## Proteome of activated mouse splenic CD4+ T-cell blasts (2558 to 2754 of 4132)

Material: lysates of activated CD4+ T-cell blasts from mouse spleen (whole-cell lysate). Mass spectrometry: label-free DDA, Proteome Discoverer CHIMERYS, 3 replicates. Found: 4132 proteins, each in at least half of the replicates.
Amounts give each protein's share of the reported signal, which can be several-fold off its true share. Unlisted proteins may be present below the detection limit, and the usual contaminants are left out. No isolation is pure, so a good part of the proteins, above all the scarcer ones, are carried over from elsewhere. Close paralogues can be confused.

rank	gene	description	amount (ppm)	seen in
2558	Atp6v0d1	V-type proton ATPase subunit d 1	15	3/3
2559	Trmt1l	tRNA (guanine(27)-N(2))-dimethyltransferase	15	3/3
2560	Dennd2d	DENN domain-containing protein 2D	15	3/3
2561	Rigi	Antiviral innate immune response receptor RIG-I	15	3/3
2562	Sla2	Src-like-adapter 2	15	3/3
2563	Decr1	2,4-dienoyl-CoA reductase [(3E)-enoyl-CoA-producing], mitochondrial	15	3/3
2564	Mrps26	Small ribosomal subunit protein mS26	15	3/3
2565	Klhl6	Kelch-like protein 6	15	3/3
2566	Mocs3	Adenylyltransferase and sulfurtransferase MOCS3	15	3/3
2567	Lamp2	Lysosome-associated membrane glycoprotein 2	15	3/3
2568	Zyx	Zyxin	15	3/3
2569	Dnajc11	DnaJ homolog subfamily C member 11	15	3/3
2570	Dync1i2	Cytoplasmic dynein 1 intermediate chain 2	15	3/3
2571	Lsm14a	Protein LSM14 homolog A	15	3/3
2572	Rab3gap1	Rab3 GTPase-activating protein catalytic subunit	15	3/3
2573	Srsf9	Serine/arginine-rich splicing factor 9	15	3/3
2574	Acot13	Acyl-coenzyme A thioesterase 13	15	3/3
2575	Mrps23	Small ribosomal subunit protein mS23	15	3/3
2576	Atp11c	Phospholipid-transporting ATPase 11C	15	3/3
2577	Gne	Bifunctional UDP-N-acetylglucosamine 2-epimerase/N-acetylmannosamine kinase	15	3/3
2578	Lnpk	Endoplasmic reticulum junction formation protein lunapark	15	3/3
2579	Fdxr	NADPH:adrenodoxin oxidoreductase, mitochondrial	15	3/3
2580	Spag9	C-Jun-amino-terminal kinase-interacting protein 4	15	3/3
2581	Ubap2	Ubiquitin-associated protein 2	15	3/3
2582	Mta3	Metastasis-associated protein MTA3	15	3/3
2583	Psmg4	Proteasome assembly chaperone 4	15	3/3
2584	Fam110a	Protein FAM110A	15	3/3
2585	Thg1l	Probable tRNA(His) guanylyltransferase	15	3/3
2586	Eif2d	Eukaryotic translation initiation factor 2D	14	3/3
2587	Rtf2	Replication termination factor 2	14	3/3
2588	Trappc5	Trafficking protein particle complex subunit 5	14	3/3
2589	Kat7	Histone acetyltransferase KAT7	14	3/3
2590	Hmg20a	High mobility group protein 20A	14	3/3
2591	Anxa4	Annexin A4	14	3/3
2592	Gak	Cyclin-G-associated kinase	14	3/3
2593	Mettl1	tRNA (guanine-N(7)-)-methyltransferase	14	3/3
2594	Pbk	Lymphokine-activated killer T-cell-originated protein kinase	14	3/3
2595	Twf1	Twinfilin-1	14	3/3
2596	Prkcd	Protein kinase C delta type	14	3/3
2597	Clybl	Citramalyl-CoA lyase, mitochondrial	14	3/3
2598	Mrpl45	Large ribosomal subunit protein mL45	14	3/3
2599	Kif21b	Kinesin-like protein KIF21B	14	3/3
2600	Nrm	Nurim	14	3/3
2601	Guk1	Guanylate kinase	14	3/3
2602	Slc11a2	Natural resistance-associated macrophage protein 2	14	3/3
2603	Zpr1	Zinc finger protein ZPR1	14	3/3
2604	Ap3d1	AP-3 complex subunit delta-1	14	3/3
2605	Gabarapl2	Gamma-aminobutyric acid receptor-associated protein-like 2	14	3/3
2606	Zwilch	Protein zwilch homolog	14	3/3
2607	Babam2	BRISC and BRCA1-A complex member 2	14	3/3
2608	Abr	Active breakpoint cluster region-related protein	14	3/3
2609	Dhrs7	Dehydrogenase/reductase SDR family member 7	14	3/3
2610	Slk	STE20-like serine/threonine-protein kinase	14	3/3
2611	Cip2a	Protein CIP2A	14	3/3
2612	Snx27	Sorting nexin-27	14	3/3
2613	Cdk17	Cyclin-dependent kinase 17	14	3/3
2614	Egr2	E3 SUMO-protein ligase EGR2	14	3/3
2615	Rad23a	UV excision repair protein RAD23 homolog A	14	3/3
2616	Selenof	Selenoprotein F	14	3/3
2617	Dlgap5	Disks large-associated protein 5	14	3/3
2618	Ckmt1	Creatine kinase U-type, mitochondrial	14	3/3
2619	Myo1f	Unconventional myosin-If	14	3/3
2620	Wdr33	pre-mRNA 3' end processing protein WDR33	14	3/3
2621	Pdpk1	3-phosphoinositide-dependent protein kinase 1	14	3/3
2622	Pced1b	PC-esterase domain-containing protein 1B	14	3/3
2623	Coq6	Ubiquinone biosynthesis monooxygenase COQ6, mitochondrial	14	3/3
2624	Chmp3	Charged multivesicular body protein 3	14	3/3
2625	Gtf3c5	General transcription factor 3C polypeptide 5	14	3/3
2626	Tra2a	Transformer-2 protein homolog alpha	14	3/3
2627	Dnajb6	DnaJ homolog subfamily B member 6	14	3/3
2628	Stx8	Syntaxin-8	14	3/3
2629	Pank4	4'-phosphopantetheine phosphatase	14	3/3
2630	Snrnp27	U4/U6.U5 small nuclear ribonucleoprotein 27 kDa protein	14	3/3
2631	Rhof	Rho-related GTP-binding protein RhoF	14	3/3
2632	Ddx54	ATP-dependent RNA helicase DDX54	14	3/3
2633	Gadd45gip1	Large ribosomal subunit protein mL64	14	3/3
2634	Hycc1	Hyccin	14	3/3
2635	Get4	Golgi to ER traffic protein 4 homolog	14	3/3
2636	Slc26a2	Sulfate transporter	14	3/3
2637	Dtd1	D-aminoacyl-tRNA deacylase 1	14	3/3
2638	Eef1a2	Elongation factor 1-alpha 2	14	3/3
2639	Mrpl12	Large ribosomal subunit protein bL12m	14	3/3
2640	Scyl2	SCY1-like protein 2	14	3/3
2641	Nosip	Nitric oxide synthase-interacting protein	14	3/3
2642	Setd2	Histone-lysine N-methyltransferase SETD2	14	3/3
2643	Chmp6	Charged multivesicular body protein 6	13	3/3
2644	Dpy19l3	Protein C-mannosyl-transferase DPY19L3	13	3/3
2645	Erh	Enhancer of rudimentary homolog	13	3/3
2646	Marcks	Myristoylated alanine-rich C-kinase substrate	13	3/3
2647	Rala	Ras-related protein Ral-A	13	3/3
2648	Ctu2	Cytoplasmic tRNA 2-thiolation protein 2	13	3/3
2649	Coasy	Bifunctional coenzyme A synthase	13	3/3
2650	Ngdn	Neuroguidin	13	3/3
2651	Gbp3	Guanylate-binding protein 3	13	3/3
2652	Chaf1a	Chromatin assembly factor 1 subunit A	13	3/3
2653	Csnk1g1	Casein kinase I isoform gamma-1	13	3/3
2654	Kifbp	KIF-binding protein	13	3/3
2655	Dlg1	Disks large homolog 1	13	3/3
2656	Bcap29	B-cell receptor-associated protein 29	13	3/3
2657	Bub1b	Mitotic checkpoint serine/threonine-protein kinase BUB1 beta	13	3/3
2658	Cdk5	Cyclin-dependent kinase 5	13	3/3
2659	Hypk	Huntingtin-interacting protein K	13	3/3
2660	Etfdh	Electron transfer flavoprotein-ubiquinone oxidoreductase, mitochondrial	13	3/3
2661	Ndufb6	NADH dehydrogenase [ubiquinone] 1 beta subcomplex subunit 6	13	3/3
2662	Tm9sf4	Transmembrane 9 superfamily member 4	13	3/3
2663	Pdcd4	Programmed cell death protein 4	13	3/3
2664	Ap3m1	AP-3 complex subunit mu-1	13	3/3
2665	Golga3	Golgin subfamily A member 3	13	3/3
2666	Grap	GRB2-related adapter protein	13	3/3
2667	Aida	Axin interactor, dorsalization-associated protein	13	3/3
2668	Tbc1d10b	TBC1 domain family member 10B	13	3/3
2669	Sptlc1	Serine palmitoyltransferase 1	13	3/3
2670	Lrrc8a	Volume-regulated anion channel subunit LRRC8A	13	3/3
2671	Lpcat3	Lysophospholipid acyltransferase 5	13	3/3
2672	Drap1	Dr1-associated corepressor	13	3/3
2673	Abca7	ATP-binding cassette sub-family A member 7	13	3/3
2674	Pi4k2a	Phosphatidylinositol 4-kinase type 2-alpha	13	2/3
2675	Edf1	Endothelial differentiation-related factor 1	13	3/3
2676	Sfxn3	Sideroflexin-3	13	3/3
2677	Plcg2	1-phosphatidylinositol 4,5-bisphosphate phosphodiesterase gamma-2	13	3/3
2678	Srp19	Signal recognition particle 19 kDa protein	13	3/3
2679	Syne1	Nesprin-1	13	3/3
2680	Gclm	Glutamate--cysteine ligase regulatory subunit	13	3/3
2681	Taok3	Serine/threonine-protein kinase TAO3	13	3/3
2682	Gga1	ADP-ribosylation factor-binding protein GGA1	13	3/3
2683	Uap1l1	UDP-N-acetylhexosamine pyrophosphorylase-like protein 1	13	3/3
2684	Ipo11	Importin-11	13	3/3
2685	Kri1	Protein KRI1 homolog	13	3/3
2686	Vps33a	Vacuolar protein sorting-associated protein 33A	13	2/3
2687	Wdr11	WD repeat-containing protein 11	13	3/3
2688	Kiaa2013	Uncharacterized protein KIAA2013	13	3/3
2689	Ube2o	(E3-independent) E2 ubiquitin-conjugating enzyme UBE2O	13	3/3
2690	Ccm2	Cerebral cavernous malformations protein 2 homolog	13	3/3
2691	Wdr4	tRNA (guanine-N(7)-)-methyltransferase non-catalytic subunit WDR4	13	3/3
2692	Fam114a2	Protein FAM114A2	13	3/3
2693	Map3k7	Mitogen-activated protein kinase kinase kinase 7	13	3/3
2694	Ufl1	E3 UFM1-protein ligase 1	13	3/3
2695	Vps11	Vacuolar protein sorting-associated protein 11 homolog	13	3/3
2696	Ranbp9	Ran-binding protein 9	13	3/3
2697	Lactb	Serine beta-lactamase-like protein LACTB, mitochondrial	13	3/3
2698	Rgn	Regucalcin	13	3/3
2699	Armc1	Armadillo repeat-containing protein 1	13	3/3
2700	Ppcs	Phosphopantothenate--cysteine ligase	13	2/3
2701	Sgpl1	Sphingosine-1-phosphate lyase 1	13	3/3
2702	Ndufs4	NADH dehydrogenase [ubiquinone] iron-sulfur protein 4, mitochondrial	13	3/3
2703	Pafah1b2	Platelet-activating factor acetylhydrolase IB subunit alpha2	13	3/3
2704	Tnfrsf18	Tumor necrosis factor receptor superfamily member 18	13	3/3
2705	Pttg1ip	Pituitary tumor-transforming gene 1 protein-interacting protein	13	3/3
2706	Edc3	Enhancer of mRNA-decapping protein 3	13	3/3
2707	Mrpl14	Large ribosomal subunit protein uL14m	13	3/3
2708	Asah1	Acid ceramidase	13	3/3
2709	Vsir	V-type immunoglobulin domain-containing suppressor of T-cell activation	13	3/3
2710	Inpp1	Inositol polyphosphate 1-phosphatase	13	3/3
2711	Cnnm3	Metal transporter CNNM3	13	3/3
2712	Mios	GATOR2 complex protein MIOS	13	3/3
2713	Slc25a20	Mitochondrial carnitine/acylcarnitine carrier protein	13	3/3
2714	Ikbkb	Inhibitor of nuclear factor kappa-B kinase subunit beta	13	3/3
2715	Osbpl9	Oxysterol-binding protein-related protein 9	13	3/3
2716	Yif1b	Protein YIF1B	13	3/3
2717	Ivd	Isovaleryl-CoA dehydrogenase, mitochondrial	13	3/3
2718	Akt2	RAC-beta serine/threonine-protein kinase	12	3/3
2719	Polr2d	DNA-directed RNA polymerase II subunit RPB4	12	3/3
2720	Galnt3	Polypeptide N-acetylgalactosaminyltransferase 3	12	2/3
2721	Dennd4b	DENN domain-containing protein 4B	12	3/3
2722	IntS13	Integrator complex subunit 13	12	3/3
2723	Scpep1	Retinoid-inducible serine carboxypeptidase	12	3/3
2724	Mrps16	Small ribosomal subunit protein bS16m	12	3/3
2725	Keap1	Kelch-like ECH-associated protein 1	12	3/3
2726	Rbsn	Rabenosyn-5	12	3/3
2727	Bcl2l1	Bcl-2-like protein 1	12	3/3
2728	Pgs1	CDP-diacylglycerol--glycerol-3-phosphate 3-phosphatidyltransferase, mitochondrial	12	2/3
2729	Mesd	LRP chaperone MESD	12	3/3
2730	Slc2a3	Solute carrier family 2, facilitated glucose transporter member 3	12	3/3
2731	Fam3c	Protein FAM3C	12	3/3
2732	Mgat1	Alpha-1,3-mannosyl-glycoprotein 2-beta-N-acetylglucosaminyltransferase	12	3/3
2733	Cers2	Ceramide synthase 2	12	3/3
2734	Chic2	Cysteine-rich hydrophobic domain-containing protein 2	12	3/3
2735	Zftraf1	Zinc finger TRAF-type-containing protein 1	12	3/3
2736	Atp13a1	Endoplasmic reticulum transmembrane helix translocase	12	3/3
2737	Tbc1d8b	TBC1 domain family member 8B	12	3/3
2738	Aurka	Aurora kinase A	12	3/3
2739	Elovl5	Very long chain fatty acid elongase 5	12	3/3
2740	Zfp36l1	mRNA decay activator protein ZFP36L1	12	3/3
2741	Plgrkt	Plasminogen receptor (KT)	12	3/3
2742	Stx4	Syntaxin-4	12	3/3
2743	Itpr3	Inositol 1,4,5-trisphosphate-gated calcium channel ITPR3	12	3/3
2744	Anapc4	Anaphase-promoting complex subunit 4	12	3/3
2745	Ccdc86	Coiled-coil domain-containing protein 86	12	3/3
2746	Ppil3	Peptidyl-prolyl cis-trans isomerase-like 3	12	3/3
2747	Gprin3	G protein-regulated inducer of neurite outgrowth 3	12	3/3
2748	Rab4b	Ras-related protein Rab-4B	12	3/3
2749	Rbm19	Probable RNA-binding protein 19	12	3/3
2750	Ndrg3	Protein NDRG3	12	3/3
2751	Nudt2	Bis(5'-nucleosyl)-tetraphosphatase [asymmetrical]	12	3/3
2752	Hint2	Adenosine 5'-monophosphoramidase HINT2	12	3/3
2753	Ythdc2	3'-5' RNA helicase YTHDC2	12	3/3
2754	Gorasp2	Golgi reassembly-stacking protein 2	12	3/3